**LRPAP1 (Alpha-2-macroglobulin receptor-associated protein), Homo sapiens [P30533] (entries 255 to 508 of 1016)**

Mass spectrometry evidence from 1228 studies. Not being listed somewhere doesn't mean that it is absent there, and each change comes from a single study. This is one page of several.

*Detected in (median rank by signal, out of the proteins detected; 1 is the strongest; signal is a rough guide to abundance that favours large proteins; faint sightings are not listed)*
- giant cell tumor of bone cells: no. 1400 of 7000 (1 study)
- inner foreskin: no. 400 of 580 (1 study)
- iPSC-derived cardiomyocytes: no. 1100 of 4600 (6 studies, 1000 to 1500)
- midbrain organoids: no. 1100 of 4400 (2 studies, 860 to 1400)
- tumor pericytes: no. 1300 of 5600 (1 study)
- HPNE cells: no. 1200 of 4900 (1 study)
- KGN cells: no. 1100 of 4100 (3 studies, 700 to 1200)
- outer foreskin: no. 420 of 600 (1 study)
- cancer cell lines: no. 1400 of 6900 (2 studies, 530 to 2300)
- nasal mucosa: no. 1100 of 4000 (1 study)
- exocrine pancreas parenchyma: no. 1300 of 5900 (1 study)
- THP-1 macrophages: no. 1200 of 4800 (9 studies, middle half 1100 to 1300)
- NT2-D1 cells: no. 1200 of 4800 (1 study)
- pelvis bone marrow: no. 1300 of 5500 (1 study)
- SNU-C5 cells: no. 1500 of 8000 (1 study)
- lymphoma cell lines: no. 1700 of 9100 (1 study)
- neural progenitor cells: no. 1400 of 6500 (4 studies, 1100 to 1600)
- BJ-5ta cells: no. 1400 of 6400 (1 study)
- SUM159PT cells: no. 1300 of 5600 (6 studies, 810 to 4400)
- renal proximal tubular epithelial cells: no. 1500 of 7500 (1 study)
- gingival epithelial cells: no. 590 of 1100 (1 study)
- BJ fibroblasts: no. 880 of 2500 (1 study)
- HCA2 fibroblasts: no. 780 of 2000 (1 study)
- pluripotent stem cell-derived neurons: no. 1100 of 4100 (1 study)
- enteroids: no. 1400 of 6300 (1 study)
- Capan-2 cells: no. 870 of 2400 (3 studies, 800 to 1300)
- bone marrow stromal cells: no. 940 of 2800 (2 studies, 350 to 1500)
- OCI-AML2 cells: no. 1300 of 5200 (2 studies, 790 to 1800)
- SK-N-SH cells: no. 1000 of 3300 (1 study)
- skin tumor: no. 1400 of 6500 (1 study)
- luminal progenitor cells: no. 1400 of 5800 (1 study)
- SaOS-2 cells: no. 1300 of 5400 (2 studies, 950 to 1700)
- A549-hACE2 cells (Homo sapiens with Severe acute respiratory syndrome coronavirus 2): no. 1500 of 6700 (1 study)
- adipose-derived stem cells: no. 1000 of 3100 (1 study)
- cerebral organoids: no. 1400 of 5700 (8 studies, middle half 1100 to 1800)
- T-REx-293 cells: no. 1500 of 7100 (2 studies, 1300 to 1800)
- cultured cancer cells: no. 1700 of 8300 (1 study)
- liver sinusoidal endothelial cells: no. 1500 of 6800 (1 study)
- RCC4 cells: no. 1500 of 6300 (1 study)
- SK-N-SH cells (Homo sapiens with Japanese encephalitis virus): no. 1000 of 3200 (1 study)
- 293T cells: no. 1300 of 5400 (2 studies, 520 to 2200)
- U2OS cells: no. 1400 of 5400 (17 studies, middle half 800 to 1800)
- urothelial cells: no. 1600 of 7500 (1 study)
- COR-L24 cells: no. 1700 of 8500 (1 study)
- lentoid bodies: no. 1700 of 8700 (1 study)
- MCF7 cells: no. 1300 of 4600 (30 studies, middle half 880 to 1700)
- tumor: no. 1500 of 6200 (1 study)
- SIG-M5 cells: no. 1400 of 5800 (1 study)
- bladder cancer cell lines: no. 1300 of 4900 (1 study)
- iPSC-derived macrophages: no. 1200 of 4500 (4 studies, 740 to 1900)
- HBEC3-KT cells: no. 1300 of 4600 (1 study)
- pancreatic β-like cell spheroids: no. 900 of 2400 (1 study)
- hepatocyte-like cells: no. 1100 of 3300 (1 study)
- kidney: no. 1000 of 3200 (7 studies, 570 to 1900)
- cervical squamous cell carcinoma cells: no. 1500 of 6300 (1 study)
- pancreatic tumor: no. 1300 of 5100 (4 studies, 970 to 2100)
- left ventricle: no. 1300 of 5000 (5 studies, 950 to 1700)
- dorsolateral prefrontal cortex: no. 1000 of 2800 (1 study)
- SW1990 cells: no. 1600 of 7000 (1 study)
- embryonic stem cells: no. 1600 of 7100 (6 studies, 900 to 2100)
- renal proximal tubular epithelial cells (Homo sapiens with BK polyomavirus): no. 1600 of 7500 (1 study)
- ovarian carcinoma: no. 1300 of 4400 (1 study)
- LS1034 cells: no. 1700 of 7900 (1 study)
- prostate tumor orthograft (Homo sapiens with Mus musculus): no. 980 of 2700 (1 study)
- aortic valve: no. 1200 of 3800 (1 study)
- subcutaneous adipose tissue: no. 1100 of 3100 (4 studies, 880 to 2000)
- cytotrophoblast progenitor cells: no. 1000 of 2900 (1 study)
- BT-20 cells: no. 1500 of 6000 (2 studies, 1300 to 1700)
- Caco-2 cells: no. 1300 of 4900 (6 studies, 460 to 2100)
- SiHa cells (Homo sapiens with Human papillomavirus type 16): no. 1200 of 3900 (1 study)
- breast: no. 1500 of 5900 (3 studies, 1300 to 4100)
- vertebra: no. 1500 of 5700 (1 study)
- bronchial epithelial cells: no. 1200 of 3700 (3 studies, 790 to 2500)
- CA1 region of hippocampus: no. 1400 of 5300 (1 study)
- HT-1080 cells: no. 1400 of 5000 (5 studies, 880 to 1800)
- urothelial cells (Homo sapiens with BK polyomavirus): no. 1700 of 7500 (1 study)
- Huh7 cells (Homo sapiens with Zika virus): no. 840 of 1800 (1 study)
- 786-O cells: no. 920 of 2200 (1 study)
- HCT-15 cells: no. 1500 of 5900 (2 studies, 630 to 2400)
- HCT116 cells: no. 1400 of 5100 (32 studies, middle half 1100 to 1700)
- 2102Ep cells: no. 1100 of 3200 (1 study)
- Flp-In 293 cells: no. 1700 of 7700 (1 study)
- SK-N-SH cells (Homo sapiens with West Nile virus): no. 1100 of 3200 (1 study)
- UT-7 cells: no. 1500 of 5900 (1 study)
- ECRF24 cells: no. 1200 of 3300 (1 study)
- THP-1 cells: no. 1300 of 4400 (17 studies, middle half 1000 to 2000)
- perirhinal cortex: no. 1400 of 4900 (1 study)
- CuFi-5 cells: no. 1200 of 3700 (1 study)
- skull bone marrow: no. 1300 of 4300 (1 study)
- HUVEC: no. 1600 of 6000 (7 studies, 910 to 2500)
- JSQ-3 cells: no. 1200 of 3300 (1 study)
- pelvis: no. 1500 of 5400 (1 study)
- hepatocytes: no. 1200 of 3500 (7 studies, 1000 to 1800)
- glioma stem cells: no. 1900 of 8500 (2 studies, 890 to 2900)
- iPSC-derived cortical neurons: no. 1500 of 5500 (2 studies, 1400 to 1600)
- Calu-3 cells: no. 1800 of 7400 (2 studies, 810 to 2700)
- C3A cells: no. 1200 of 3400 (1 study)
- iris: no. 1100 of 2800 (1 study)
- glioblastoma tumor: no. 1200 of 3100 (1 study)
- MDA-MB-435 cells: no. 940 of 2000 (1 study)
- vertebra bone marrow: no. 1500 of 5400 (1 study)
- N/TERT keratinocytes: no. 1400 of 4700 (1 study)
- meningioma: no. 840 of 1600 (2 studies, 560 to 1100)
- iPSC-derived endothelial cells: no. 1700 of 6700 (1 study)
- A375 cells: no. 1600 of 5900 (12 studies, middle half 1100 to 2000)
- right atrial appendage: no. 1300 of 3900 (1 study)
- skull: no. 1400 of 4200 (2 studies, 1200 to 1500)
- A549 cells (Homo sapiens with Simian adenovirus Y25 with Severe acute respiratory syndrome coronavirus 2): no. 1700 of 6400 (1 study)
- Caki-1 cells: no. 1200 of 3400 (1 study)
- mitral valve: no. 1200 of 3000 (1 study)
- LPS141 cells: no. 1700 of 6600 (1 study)
- NUGC-4 cells: no. 1000 of 2300 (1 study)
- imBMEP-A cells: no. 1300 of 3500 (1 study)
- oral squamous cell carcinoma: no. 1400 of 4600 (1 study)
- heart left ventricle: no. 1400 of 4300 (4 studies, 630 to 2400)
- SK-MEL-2 cells: no. 1700 of 6600 (1 study)
- AML cells: no. 1700 of 6300 (2 studies, 1500 to 2000)
- myocardium: no. 1100 of 2800 (1 study)
- K029A cells: no. 1800 of 6600 (1 study)
- SK-N-SH cells (Homo sapiens with Severe acute respiratory syndrome coronavirus 2): no. 1500 of 4600 (1 study)
- PANC-1 and stellate cell co-culture: no. 1000 of 2200 (1 study)
- pancreatic stroma: no. 980 of 2000 (1 study)
- HAP1 cells: no. 1800 of 7100 (10 studies, middle half 1400 to 2200)
- adipocytes: no. 1300 of 3700 (2 studies, 1200 to 1400)
- entorhinal cortex: no. 1500 of 4800 (1 study)
- WM-266-4 cells: no. 1100 of 2500 (1 study)
- cerebral cortex: no. 1600 of 5600 (3 studies, 1200 to 2400)
- THP-1 cells (Homo sapiens with Semliki Forest virus): no. 1500 of 4900 (1 study)
- cardiac microtissue: no. 1300 of 3300 (1 study)
- kidney endothelial cells: no. 2000 of 8500 (1 study)
- SK-N-BE(2)-C cells: no. 1500 of 4700 (1 study)
- HEK293 cells: no. 1700 of 6000 (46 studies, middle half 1300 to 2000)
- visceral adipose tissue: no. 1100 of 2300 (3 studies, 1000 to 1200)
- colorectal cancer organoids: no. 1800 of 6300 (2 studies, 1100 to 2400)
- HaCaT cells (Homo sapiens with Human alphaherpesvirus 1): no. 1700 of 5800 (1 study)
- A673 cells: no. 1700 of 5900 (2 studies, 1500 to 1900)
- leukemic stem/progenitor cells: no. 2000 of 7800 (1 study)
- endometrial organoids: no. 730 of 1100 (1 study)
- kidney tubules: no. 1600 of 5000 (1 study)
- liver: no. 1600 of 4800 (18 studies, middle half 1400 to 2000)
- thrombus: no. 1100 of 2300 (1 study)
- SW480 cells: no. 1900 of 6700 (8 studies, middle half 1400 to 2900)
- type 2 skeletal muscle fibers: no. 990 of 1900 (1 study)
- LNCaP cells: no. 1600 of 5000 (8 studies, middle half 1200 to 2000)
- SeAx cells: no. 1300 of 3500 (1 study)
- A2780 cells: no. 1800 of 6100 (4 studies, 1300 to 3000)
- MDA-MB-231 cells: no. 1600 of 4700 (33 studies, middle half 1200 to 2100)
- colon cancer cells: no. 1800 of 6100 (1 study)
- brain microvascular endothelial cells: no. 1600 of 4900 (5 studies, 1400 to 2100)
- iPSC-derived midbrain dopaminergic neurons: no. 1900 of 6800 (2 studies, 1300 to 2500)
- craniopharyngioma: no. 1400 of 3600 (1 study)
- HEK293T cells: no. 1700 of 5500 (40 studies, middle half 1200 to 2200)
- diffuse intrinsic pontine glioma cells: no. 1200 of 2600 (1 study)
- keratinocytes: no. 1400 of 4000 (5 studies, 980 to 1700)
- skeletal muscle myotubes: no. 1300 of 3400 (2 studies, 1200 to 1500)
- MCF10A cells: no. 1800 of 6000 (8 studies, middle half 1600 to 1900)
- HSC-6 cells: no. 1300 of 3200 (1 study)
- AC16 cells (Homo sapiens with Severe acute respiratory syndrome coronavirus 2): no. 1500 of 4400 (1 study)
- glioblastoma cells: no. 1600 of 5000 (6 studies, 960 to 2100)
- thyroid gland: no. 1500 of 4100 (2 studies, 1300 to 1700)
- temporal artery: no. 1500 of 4200 (1 study)
- myotubes: no. 1200 of 2500 (3 studies, 970 to 1200)
- HPAC cells: no. 1800 of 6100 (1 study)
- MFM223 and MDA-MB-231 cells: no. 1900 of 6900 (1 study)
- SNU-387 cells: no. 1800 of 6300 (2 studies, 1400 to 2300)
- HT-29 cells: no. 2000 of 7500 (5 studies, 500 to 2300)
- lung adenocarcinoma cells: no. 2000 of 7100 (2 studies, 740 to 3200)
- lung endothelial cells: no. 2100 of 8500 (1 study)
- MUTZ-3 cells: no. 1500 of 4200 (1 study)
- CHLA-266 cells: no. 1200 of 2700 (1 study)
- HMC3 cells: no. 2100 of 8100 (2 studies, 1000 to 3200)
- UPMD2 cells: no. 1300 of 3200 (1 study)
- iPSC-derived podocytes: no. 1400 of 3400 (1 study)
- NCI-H1975 cells: no. 1700 of 5500 (2 studies, 1700 to 1800)
- OVCAR-8 cells: no. 1800 of 6000 (3 studies, 1200 to 3000)
- lung: no. 1500 of 4000 (8 studies, middle half 1300 to 1700)
- occipital artery: no. 1500 of 4200 (1 study)
- NCI-H838 cells: no. 1300 of 3100 (1 study)
- SW620 cells: no. 1900 of 6700 (4 studies, 1700 to 3800)
- SK-MEL-147 cells: no. 2100 of 8000 (1 study)
- HEK293 Flp-In cells: no. 2200 of 8400 (1 study)
- mural thrombus: no. 990 of 1700 (1 study)
- stem cell-derived cardiomyocyte aggregates: no. 1500 of 4000 (1 study)
- liver metastasis: no. 2000 of 7000 (1 study)
- H1944 cells: no. 1200 of 2700 (1 study)
- MOLM-13 cells: no. 2100 of 7600 (2 studies, 1700 to 2500)
- T47D cells: no. 1600 of 4300 (8 studies, middle half 1200 to 1800)
- colorectal tumor: no. 1700 of 5100 (4 studies, 1500 to 2400)
- Panc-1 cells: no. 1900 of 6200 (6 studies, 1100 to 2900)
- liver endothelial cells: no. 2200 of 8400 (1 study)
- KG-1 cells: no. 1900 of 6000 (1 study)
- SD-1 cells: no. 1800 of 5700 (1 study)
- H9 embryonic stem cells: no. 1600 of 4600 (1 study)
- WPMY-1 cells: no. 1400 of 3100 (1 study)
- prostate cancer organoids: no. 2100 of 7100 (1 study)
- lung tumor: no. 1700 of 4700 (5 studies, 1100 to 2400)
- ME-1 cells: no. 1900 of 5800 (1 study)
- teratoma: no. 1400 of 3400 (1 study)
- blood outgrowth endothelial cells: no. 2200 of 8300 (1 study)
- CD34+ hematopoietic stem/progenitor cells: no. 2000 of 7000 (1 study)
- bone marrow leukemic blasts: no. 1100 of 2200 (1 study)
- brain endothelial cells: no. 2300 of 8500 (1 study)
- HPAF-II cells: no. 1500 of 3800 (2 studies, 1400 to 1600)
- hepatocyte spheroids: no. 1400 of 3200 (3 studies, 1400 to 1800)
- DAOY cells: no. 1900 of 5900 (2 studies, 920 to 2900)
- kidney organoids: no. 1500 of 3800 (2 studies, 1200 to 1800)
- intestine: no. 1100 of 2200 (1 study)
- circulating osteoprogenitor cells: no. 1300 of 2900 (1 study)
- SCC13 cells: no. 1600 of 4400 (1 study)
- hippocampus: no. 1600 of 4200 (3 studies, 1200 to 2200)
- HaCaT cells: no. 2100 of 7100 (4 studies, 1700 to 2600)
- KM12C cells: no. 2000 of 6800 (1 study)
- sonicate fluid: no. 1300 of 2700 (1 study)
- head and neck squamous cell carcinoma tumor: no. 2400 of 9200 (1 study)
- MDA-MB-468 cells: no. 2000 of 6700 (3 studies, 1600 to 2200)
- infrarenal aorta: no. 1200 of 2300 (1 study)
- skeletal muscle: no. 1200 of 2200 (9 studies, middle half 790 to 1400)
- bronchoalveolar lavage fluid: no. 1700 of 4600 (1 study)
- lung microvascular endothelial cells: no. 1700 of 4600 (1 study)
- BT40 cells: no. 1700 of 4600 (1 study)
- KBM-7 cells: no. 2200 of 7500 (1 study)
- CFPAC-1 cells: no. 1200 of 2200 (2 studies, 1100 to 1200)
- HGEK-16 gingival keratinocytes (Homo sapiens with Aggregatibacter aphrophilus with Aggregatibacter actinomycetemcomitans): no. 1400 of 3300 (1 study)
- aortic endothelial cells: no. 2000 of 6100 (2 studies, 1700 to 2200)
- AMO-1 cells: no. 1300 of 2600 (1 study)
- HepAD38 cells: no. 1700 of 4400 (1 study)
- frontal cortex: no. 1900 of 5500 (2 studies, 1400 to 2300)
- heart: no. 1500 of 3500 (4 studies, 1200 to 2100)
- HPDE cells: no. 1300 of 2500 (1 study)
- bile duct: no. 1700 of 4600 (1 study)
- C-28/I2 cells: no. 1600 of 3800 (1 study)
- A549-ACE2 cells: no. 1900 of 5700 (3 studies, 1600 to 2400)
- A549 cells: no. 2100 of 6700 (22 studies, middle half 1400 to 2700)
- trophectoderm stem cells: no. 1400 of 3000 (1 study)
- cardiac endothelial cells: no. 2300 of 8400 (1 study)
- TIG-3 cells: no. 2100 of 6700 (1 study)
- low-grade serous ovarian carcinoma cell lines: no. 1900 of 5500 (1 study)
- coronary artery endothelial cells: no. 1800 of 4700 (3 studies, 910 to 2500)
- OECM-1 cells: no. 2100 of 6700 (1 study)
- SW480 and SW620 cells: no. 1600 of 3700 (1 study)
- HGEK-16 gingival keratinocytes (Homo sapiens with Aggregatibacter aphrophilus): no. 1500 of 3300 (1 study)
- H1792 cells: no. 1400 of 2900 (1 study)
- bone marrow mesenchymal progenitor cells: no. 1500 of 3500 (1 study)
- primary hepatocytes: no. 1900 of 5400 (2 studies, 1800 to 2000)
- LS180 cells: no. 2700 of 11000 (1 study)
- OVSAHO cells: no. 1800 of 5000 (1 study)
- MDA-MB-231-LM2 cells: no. 1900 of 5600 (1 study)
- low-density neutrophils: no. 1500 of 3200 (1 study)
- neuroblastoma cells: no. 1600 of 3800 (1 study)
- monocytes (Homo sapiens with Zika virus): no. 1400 of 2800 (1 study)
- HMy2.C1R cells: no. 2300 of 7700 (1 study)
- MDA-MB-415 cells: no. 1700 of 4000 (1 study)
- QBI-293 cells: no. 2200 of 7000 (1 study)
- hippocampal graft (Homo sapiens with Mus musculus): no. 2300 of 7600 (1 study)